== Positive-mode lipids of human subcutaneous adipose tissue from overweight adults before exercise ==

Subcutaneous fat was biopsied from overweight adults at rest, before a one-hour session of moderate endurance exercise at about 65% of maximal oxygen uptake. Lipids were profiled by reversed-phase liquid chromatography–mass spectrometry in positive ion mode, which detects neutral storage lipids such as triglycerides, diglycerides and cholesteryl esters, along with choline-containing lipids and sphingomyelins.

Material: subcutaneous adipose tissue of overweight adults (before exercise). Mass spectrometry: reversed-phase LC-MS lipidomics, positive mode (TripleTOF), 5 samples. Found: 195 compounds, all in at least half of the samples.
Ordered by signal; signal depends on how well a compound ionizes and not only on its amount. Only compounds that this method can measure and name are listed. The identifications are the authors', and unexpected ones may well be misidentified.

1. TG 48:3
2. TG 52:4
3. TG 54:2
4. TG 52:3
5. TG 46:2
6. TG 52:2
7. TG 50:4
8. TG 54:3
9. TG 50:3
10. TG 48:2
11. TG 44:2
12. TG 54:4
13. TG 52:5
14. TG 44:1
15. TG 54:5
16. TG 50:2
17. TG 52:1
18. TG 46:3
19. TG 54:1
20. TG 42:1
21. TG 54:6
22. TG 46:1
23. TG 56:2
24. TG 48:1
25. TG 42:2
26. TG 50:1
27. TG 50:5
28. TG 40:1
29. TG 56:3
30. TG 42:0
31. TG 54:7
32. TG 52:6
33. TG 53:2
34. DG 34:2
35. TG 56:1
36. TG 58:2
37. TG 56:4
38. TG 58:3
39. DG 36:2
40. TG 53:1
41. DG 36:3
42. TG 55:2
43. CE 22:4
44. TG 51:2
45. TG 53:3
46. PE P-36:4
47. TG 56:5
48. TG 54:0
49. TG 51:1
50. TG 51:3
51. TG 58:1
52. SM 42:2
53. TG 55:3
54. TG 56:7
55. CE 22:6
56. TG 56:6
57. DG 32:1
58. TG 58:4
59. TG 56:8
60. PE 38:4
61. TG 49:3
62. TG 55:1
63. TG 52:7
64. TG 48:0
65. TG 51:4
66. PS 36:1
67. TG 49:2
68. PE 36:2
69. TG 54:8
70. DG 36:1
71. DG 38:4
72. SM 40:2
73. TG 53:4
74. SM 36:2
75. TG 49:1
76. SM 38:1
77. TG 57:3
78. DG 32:0
79. TG 58:5
80. SM 32:1
81. TG 56:0
82. TG 51:5
83. TG 57:1
84. PE 34:2
85. TG 56:9
86. PE P-34:1
87. DG 32:2
88. DG 36:4
89. PE 38:5
90. DG 34:3
91. PC 34:1
92. TG 53:5
93. SM 34:1
94. PC 36:5
95. PE 34:1
96. PE P-36:1
97. SM 40:1
98. DG 30:1
99. PC 35:2
100. TG 58:0
101. SM 41:2
102. DG 30:0
103. TG 60:5
104. TG 58:6
105. TG 55:4
106. DG 34:0
107. SM 39:1
108. PE P-38:3
109. LPC 16:0
110. TG 58:8
111. TG 58:9
112. SM 42:1
113. TG 58:7
114. TG 40:0
115. SM 38:2
116. DG 38:5
117. DG 38:3
118. PC 35:3
119. PC 35:1
120. PE P-40:6
121. PC 37:7
122. PC 30:0
123. DG 38:2
124. DG 35:1
125. DG 33:1
126. PC 40:5
127. PC 33:0
128. DG 30:2
129. PS 36:3
130. SM 34:2
131. SM 41:1
132. DG 32:3
133. TG 53:7
134. DG 35:2
135. DG 33:2
136. PC P-36:4
137. PE P-36:5
138. TG 60:6
139. TG 49:0
140. SM 37:1
141. TG 62:1
142. PC P-38:4
143. DG 36:5
144. TG 55:6
145. DG 31:0
146. LPC 19:0
147. PC 40:7
148. DG 28:0
149. PC 40:8
150. SM 34:0
151. DG 36:0
152. PE P-32:1
153. DG 38:6
154. SM 44:1
155. TG 50:0
156. PE 21:4
157. TG 55:7
158. LPC 20:0
159. LPC 18:0
160. DG 33:0
161. DG 38:1
162. LPC 18:1
163. SM 39:2
164. PC 37:2
165. PE P-38:2
166. DG 26:0
167. PC 19:2
168. PE 34:3
169. LPC 18:2
170. SM 36:1
171. DG 40:5
172. PE 36:5
173. PC 40:9
174. SM 44:2
175. DG 37:2
176. SM 33:1
177. PC 42:1
178. DG 28:1
179. PS 38:6
180. TG 57:6
181. PE 19:2
182. PC 28:0
183. LPE 18:2
184. SM 30:1
185. LPE 18:1
186. DG 40:3
187. PC 37:1
188. DG 28:2
189. LPE 16:0
190. LPC 16:1
191. DG 26:1
192. SM 31:1
193. DG 29:1
194. LPC 20:2
195. SM 33:2

Triglycerides fill nearly all of the top of the list, reflecting the lipid droplet that occupies most of each adipocyte. Diglycerides such as DG 34:2 and DG 36:2 are the next most prominent class; they are intermediates of triglyceride synthesis and breakdown. Membrane lipids such as phosphatidylethanolamines, phosphatidylcholines and sphingomyelins appear much lower down.